## xin actin-binding repeat-containing protein 1 (NP_001137400.1), Sus scrofa

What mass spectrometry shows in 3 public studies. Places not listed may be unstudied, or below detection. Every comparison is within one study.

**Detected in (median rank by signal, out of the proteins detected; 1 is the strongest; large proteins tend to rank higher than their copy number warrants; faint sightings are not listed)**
* heart — rank 250 of 1300 (2 studies, 210 to 280)
* skeletal muscle — rank 370 of 1800 (2 studies, 260 to 480)
* triceps brachii muscle — rank 480 of 950 (1 study)
* skeletal muscle (upper arm) — rank 630 of 1600 (1 study)
* biceps femoris muscle — rank 510 of 910 (1 study)
* skeletal muscle (thigh) — rank 730 of 1700 (1 study)

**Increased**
* satellite cells isolated from skeletal muscle of 3-day-old pigs and expanded in culture | differentiated vs proliferating, DMD | 17× (n=4)
* skeletal muscle of domestic pigs | DMD exon 52 deletion vs wild type, younger than 1 week | 5.4× (n=4)
* skeletal muscle of domestic pigs | DMD exon 52 deletion vs wild type, 4 months old | 3.1× (n=4)